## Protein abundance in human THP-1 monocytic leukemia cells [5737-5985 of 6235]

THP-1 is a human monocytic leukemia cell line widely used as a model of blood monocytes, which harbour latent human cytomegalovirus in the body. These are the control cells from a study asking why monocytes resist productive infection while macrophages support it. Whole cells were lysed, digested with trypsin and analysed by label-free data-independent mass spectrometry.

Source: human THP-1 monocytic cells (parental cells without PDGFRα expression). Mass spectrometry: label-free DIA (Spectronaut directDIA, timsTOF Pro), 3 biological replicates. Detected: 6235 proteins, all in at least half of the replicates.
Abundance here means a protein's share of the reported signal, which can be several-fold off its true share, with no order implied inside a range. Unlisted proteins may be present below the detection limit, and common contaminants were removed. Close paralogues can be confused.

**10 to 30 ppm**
gene name	protein
ABCA2	ATP-binding cassette sub-family A member 2
ACSS3	Acyl-CoA synthetase short-chain family member 3, mitochondrial
ADCK5	Uncharacterized aarF domain-containing protein kinase 5
AGTPBP1	Cytosolic carboxypeptidase 1
ANKRD46	Ankyrin repeat domain-containing protein 46
AP5Z1	AP-5 complex subunit zeta-1
APTX	Aprataxin
ARL6	ADP-ribosylation factor-like protein 6
ASRGL1	Isoaspartyl peptidase/L-asparaginase
ATF1	Cyclic AMP-dependent transcription factor ATF-1
ATP9B	Probable phospholipid-transporting ATPase IIB
BCAM	Basal cell adhesion molecule
BCAS3	BCAS3 microtubule associated cell migration factor
BORCS6	BLOC-1-related complex subunit 6
BRAF	Serine/threonine-protein kinase B-raf
BRMS1	Breast cancer metastasis-suppressor 1
CALCOCO1	Calcium-binding and coiled-coil domain-containing protein 1
CASC3	Protein CASC3
CASKIN2	Caskin-2
CASP6	Caspase-6
CBLL1	E3 ubiquitin-protein ligase Hakai
CCNDBP1	Cyclin-D1-binding protein 1
CFL2	Cofilin-2
CMIP	C-Maf-inducing protein
CTH	Cystathionine gamma-lyase
DDA1	DET1- and DDB1-associated protein 1
DDHD1	Phospholipase DDHD1
ECHDC2	Enoyl-CoA hydratase domain-containing protein 2, mitochondrial
EFNB1	Ephrin-B1
ERC1	ELKS/Rab6-interacting/CAST family member 1
ERO1B	ERO1-like protein beta
F8A1	40-kDa huntingtin-associated protein
FAM111B	Serine protease FAM111B
FAM234A	Protein FAM234A
FAM241A	Uncharacterized protein FAM241A
FGD2	FYVE, RhoGEF and PH domain-containing protein 2
FOXO3	Forkhead box protein O3
GALNS	N-acetylgalactosamine-6-sulfatase
GALNT12	Polypeptide N-acetylgalactosaminyltransferase 12
GAN	Gigaxonin
GINS2	DNA replication complex GINS protein PSF2
GRB10	Growth factor receptor-bound protein 10
GSTZ1	Maleylacetoacetate isomerase
HDAC8	Histone deacetylase 8
HECTD4	Probable E3 ubiquitin-protein ligase HECTD4
HERC1	Probable E3 ubiquitin-protein ligase HERC1
HMGCR	3-hydroxy-3-methylglutaryl-coenzyme A reductase
HPS5	BLOC-2 complex member HPS5
HPSE	Heparanase
IFT122	Intraflagellar transport protein 122 homolog
KHNYN	Protein KHNYN
KIF21A	Kinesin-like protein KIF21A
LIMK1	LIM domain kinase 1
MAST3	Microtubule-associated serine/threonine-protein kinase 3
MAZ	Myc-associated zinc finger protein
MCL1	Induced myeloid leukemia cell differentiation protein Mcl-1
MED8	Mediator of RNA polymerase II transcription subunit 8
MND1	Meiotic nuclear division protein 1 homolog
MTCL2	Microtubule cross-linking factor 2
MTMR3	Phosphatidylinositol-3,5-bisphosphate 3-phosphatase MTMR3
MVB12A	Multivesicular body subunit 12A
MYL6B	Myosin light chain 6B
NHSL2	NHS-like protein 2
NID1	Nidogen-1
NRDE2	Nuclear exosome regulator NRDE2
NXT1	NTF2-related export protein 1
ODF2	Outer dense fiber protein 2
OGFRL1	Opioid growth factor receptor-like protein 1
P4HA2	Prolyl 4-hydroxylase subunit alpha-2
PAN2	PAN2-PAN3 deadenylation complex catalytic subunit PAN2
PAXIP1	PAX-interacting protein 1
PECR	Peroxisomal trans-2-enoyl-CoA reductase
PHF12	PHD finger protein 12
PIP5K1C	Phosphatidylinositol 4-phosphate 5-kinase type-1 gamma
PIPOX	Peroxisomal sarcosine oxidase
PLAUR	Urokinase plasminogen activator surface receptor
PLXNA1	Plexin-A1
PMF1	Polyamine-modulated factor 1
POLM	DNA-directed DNA/RNA polymerase mu
POLR3E	DNA-directed RNA polymerase III subunit RPC5
PPM1E	Protein phosphatase 1E
PRDM10	PR domain zinc finger protein 10
PRR12	Proline-rich protein 12
PSMC3IP	Homologous-pairing protein 2 homolog
PUS7L	Pseudouridylate synthase PUS7L
R3HDM1	R3H domain-containing protein 1
RAD54L2	Helicase ARIP4
RAD9A	Cell cycle checkpoint control protein RAD9A
RAI14	Ankycorbin
RBMS1	RNA-binding motif, single-stranded-interacting protein 1
RIC1	Guanine nucleotide exchange factor subunit RIC1
RIPK1	Receptor-interacting serine/threonine-protein kinase 1
RPP25L	Ribonuclease P protein subunit p25-like protein
RPUSD4	Pseudouridylate synthase RPUSD4, mitochondrial
SH2D4A	SH2 domain-containing protein 4A
SKA3	Spindle and kinetochore-associated protein 3
SLC52A2	Solute carrier family 52, riboflavin transporter, member 2
SLPI	Antileukoproteinase
SMTN	Smoothelin
SOWAHD	Ankyrin repeat domain-containing protein SOWAHD
SPAG1	Sperm-associated antigen 1
STK38L	Serine/threonine-protein kinase 38-like
SUPT7L	STAGA complex 65 subunit gamma
SZT2	KICSTOR complex protein SZT2
TANC1	Protein TANC1
TCTN3	Tectonic-3
TFDP1	Transcription factor Dp-1
TFPT	TCF3 fusion partner
TMCO6	Transmembrane and coiled-coil domain-containing protein 6
TMOD1	Tropomodulin-1
TPRN	Taperin
TREX1	Three-prime repair exonuclease 1
USP28	Ubiquitin carboxyl-terminal hydrolase 28
WASHC2C	WASH complex subunit 2C
YEATS2	YEATS domain-containing protein 2
ZFYVE1	Zinc finger FYVE domain-containing protein 1
ZMYND11	Zinc finger MYND domain-containing protein 11

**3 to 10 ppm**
gene	protein name
AGGF1	Angiogenic factor with G patch and FHA domains 1
ALKBH1	Nucleic acid dioxygenase ALKBH1
ARHGEF40	Rho guanine nucleotide exchange factor 40
ASB1	Ankyrin repeat and SOCS box protein 1
ATF2	Cyclic AMP-dependent transcription factor ATF-2
BCOR	BCL-6 corepressor
BET1	BET1 homolog
BLOC1S4	Biogenesis of lysosome-related organelles complex 1 subunit 4
BLTP2	Bridge-like lipid transfer protein family member 2
C1GALT1	Glycoprotein-N-acetylgalactosamine 3-beta-galactosyltransferase 1
CD209	CD209 antigen
CDC25C	M-phase inducer phosphatase 3
CDC42BPB	Serine/threonine-protein kinase MRCK beta
CEP44	Centrosomal protein of 44 kDa
CEP76	Centrosomal protein of 76 kDa
CEP97	Centrosomal protein of 97 kDa
CES2	Cocaine esterase
CIB1	Calcium and integrin-binding protein 1
CIC	Protein capicua homolog
CNST	Consortin
COL18A1	Collagen alpha-1(XVIII) chain
CRLF3	Cytokine receptor-like factor 3
CRYBB1	Beta-crystallin B1
CUL7	Cullin-7
CYTH1	Cytohesin-1
DENND1C	DENN domain-containing protein 1C
DEPTOR	DEP domain-containing mTOR-interacting protein
DFFB	DNA fragmentation factor subunit beta
DIP2A	Disco-interacting protein 2 homolog A
DMXL1	DmX-like protein 1
DNAJB4	DnaJ homolog subfamily B member 4
DNAJC30	DnaJ homolog subfamily C member 30, mitochondrial
DOCK6	Dedicator of cytokinesis protein 6
DOT1L	Histone-lysine N-methyltransferase, H3 lysine-79 specific
DPH6	Diphthine--ammonia ligase
DSN1	Kinetochore-associated protein DSN1 homolog
ENGASE	Cytosolic endo-beta-N-acetylglucosaminidase
EPC1	Enhancer of polycomb homolog 1
EPM2AIP1	EPM2A-interacting protein 1
ERF	ETS domain-containing transcription factor ERF
ETV3	ETS translocation variant 3
FAM120C	Constitutive coactivator of PPAR-gamma-like protein 2
FCHSD1	F-BAR and double SH3 domains protein 1
FIZ1	Flt3-interacting zinc finger protein 1
GEN1	Flap endonuclease GEN homolog 1
GID8	Glucose-induced degradation protein 8 homolog
GRK6	G protein-coupled receptor kinase 6
GTPBP8	GTP-binding protein 8
HDDC3	Guanosine-3',5'-bis(diphosphate) 3'-pyrophosphohydrolase MESH1
HPS3	BLOC-2 complex member HPS3
IBTK	Inhibitor of Bruton tyrosine kinase
IFI44L	Interferon-induced protein 44-like
IGSF8	Immunoglobulin superfamily member 8
IL1RN	Interleukin-1 receptor antagonist protein
KDM5C	Lysine-specific demethylase 5C
KDM8	Bifunctional peptidase and arginyl-hydroxylase JMJD5
KMT2B	Histone-lysine N-methyltransferase 2B
KPTN	KICSTOR complex protein kaptin
LIN54	Protein lin-54 homolog
LRR1	Leucine-rich repeat protein 1
MAP10	Microtubule-associated protein 10
MAP4K5	Mitogen-activated protein kinase kinase kinase kinase 5
MARS2	Methionine--tRNA ligase, mitochondrial
MCRS1	Microspherule protein 1
MGRN1	E3 ubiquitin-protein ligase MGRN1
MICU2	Calcium uptake protein 2, mitochondrial
MPV17L2	Mpv17-like protein 2
MRM1	rRNA methyltransferase 1, mitochondrial
MTERF4	Transcription termination factor 4, mitochondrial
MTFMT	Methionyl-tRNA formyltransferase, mitochondrial
MTG2	Mitochondrial ribosome-associated GTPase 2
MTRF1L	Peptide chain release factor 1-like, mitochondrial
MYBL2	Myb-related protein B
NACC2	Nucleus accumbens-associated protein 2
NANP	N-acylneuraminate-9-phosphatase
NUDT19	Acyl-coenzyme A diphosphatase NUDT19
OFD1	Centriole and centriolar satellite protein OFD1
OXNAD1	Oxidoreductase NAD-binding domain-containing protein 1
PACS2	Phosphofurin acidic cluster sorting protein 2
PAGR1	PAXIP1-associated glutamate-rich protein 1
PARVA	Alpha-parvin
PATZ1	POZ-, AT hook-, and zinc finger-containing protein 1
PDRG1	p53 and DNA damage-regulated protein 1
PDZD8	PDZ domain-containing protein 8
PFDN6	Prefoldin subunit 6
PJA2	E3 ubiquitin-protein ligase Praja-2
PRELID3B	PRELI domain containing protein 3B
PRKAB2	5'-AMP-activated protein kinase subunit beta-2
PTCD2	Pentatricopeptide repeat-containing protein 2, mitochondrial
PTK2	Focal adhesion kinase 1
PWWP3A	PWWP domain-containing DNA repair factor 3A
QSER1	Glutamine and serine-rich protein 1
RABEP1	Rab GTPase-binding effector protein 1
RALGAPA1	Ral GTPase-activating protein subunit alpha-1
RBSN	Rabenosyn-5
RETSAT	All-trans-retinol 13,14-reductase
RINL	Ras and Rab interactor-like protein
SCIN	Scinderin
SIDT2	SID1 transmembrane family member 2
SIMC1	SUMO-interacting motif-containing protein 1
SLC25A28	Mitoferrin-2
SLC35B3	Adenosine 3'-phospho 5'-phosphosulfate transporter 2
SLC39A6	Zinc transporter ZIP6
SLC4A7	Sodium bicarbonate cotransporter 3
SLC66A2	Solute carrier family 66 member 2
SPG7	Mitochondrial inner membrane m-AAA protease component paraplegin
SUN1	SUN domain-containing protein 1
TADA2B	Transcriptional adapter 2-beta
TAF11	Transcription initiation factor TFIID subunit 11
TCEAL1	Transcription elongation factor A protein-like 1
TCF3	Transcription factor E2-alpha
TEDC1	Tubulin epsilon and delta complex protein 1
TEP1	Telomerase protein component 1
THEM4	Acyl-coenzyme A thioesterase THEM4
TMEM219	Insulin-like growth factor-binding protein 3 receptor
TMEM222	Transmembrane protein 222
TPM1	Tropomyosin alpha-1 chain
TRIM32	E3 ubiquitin-protein ligase TRIM32
TRPM2	Transient receptor potential cation channel subfamily M member 2
TSC1	Hamartin
TTF1	Transcription termination factor 1
TUBGCP5	Gamma-tubulin complex component 5
TXNDC15	Thioredoxin domain-containing protein 15
ULK3	Serine/threonine-protein kinase ULK3
UPRT	Uracil phosphoribosyltransferase homolog
VAMP4	Vesicle-associated membrane protein 4
VWA5A	von Willebrand factor A domain-containing protein 5A
WDR45B	WD repeat domain phosphoinositide-interacting protein 3
XAF1	XIAP-associated factor 1
ZCRB1	Zinc finger CCHC-type and RNA-binding motif-containing protein 1
ZNF146	Zinc finger protein OZF
ZNF407	Zinc finger protein 407